# Cell cycle protein GpsB (gpsB), Staphylococcus aureus

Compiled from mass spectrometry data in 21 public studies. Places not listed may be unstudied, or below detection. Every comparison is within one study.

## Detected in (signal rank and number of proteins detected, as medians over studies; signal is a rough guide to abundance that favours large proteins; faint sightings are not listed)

cultured cells	#280 of 1400 (18 studies, middle half 210 to 360)

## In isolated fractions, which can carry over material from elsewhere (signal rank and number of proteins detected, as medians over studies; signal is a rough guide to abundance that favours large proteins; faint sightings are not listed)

cultured cells, cytoplasm	#32 of 730 (1 study)

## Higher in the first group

16 h vs 3 h of growth — secreted proteins from Staphylococcus aureus USA300 LAC cultures grown in TSB — 3-fold (n=4)
SS1045B (0.5 uM, 18 h) vs DMSO vehicle — culture supernatant (secretome) of methicillin-resistant Staphylococcus aureus MRSA-1369 grown in chemically defined medium — 1.7-fold (n=3)

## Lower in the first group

A549 cell infection environment vs TSB medium — ciprofloxacin-sensitive Staphylococcus aureus (strain NCTC 8325 background) — 2-fold (n=3)
monensin-resistant mutant 2 vs susceptible parent strain — Staphylococcus aureus USA300 JE2 strains grown in Mueller-Hinton broth — 1.5-fold (n=2)
monensin-resistant mutant 3 vs susceptible parent strain — Staphylococcus aureus USA300 JE2 strains grown in Mueller-Hinton broth — 1.5-fold (n=2)
monensin-resistant mutant 4 vs susceptible parent strain — Staphylococcus aureus USA300 JE2 strains grown in Mueller-Hinton broth — 1.6-fold (n=2)
6 µM L15 (5 h) vs DMSO — Staphylococcus aureus USA300 Lac (JE2) cells — 2.2-fold (n=4)
growth in milk vs growth on BHI — Staphylococcus aureus JE2 (MRSA) cultures grown on agar — 4.2-fold (n=5)
growth in milk vs growth on bovine serum — Staphylococcus aureus JE2 (MRSA) cultures grown on agar — 4.4-fold (n=5)

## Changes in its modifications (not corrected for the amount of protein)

T21 phosphorylation (Q2FYI5): stp deletion vs wild type — Staphylococcus aureus cultures exposed to acidic DMEM — 11-fold higher (n=4)
T21 phosphorylation (Q2FYI5): stp deletion vs wild type, both at pH 5.5 — Staphylococcus aureus NCTC 8325 cells — 13-fold higher (n=4)
T75 phosphorylation (Q2FYI5): stp deletion vs wild type — Staphylococcus aureus cultures exposed to acidic DMEM — 2.3-fold higher (n=4)
T75 phosphorylation (Q2FYI5): pknB deletion vs wild type — Staphylococcus aureus cultures exposed to acidic DMEM — 4.5-fold lower (n=4)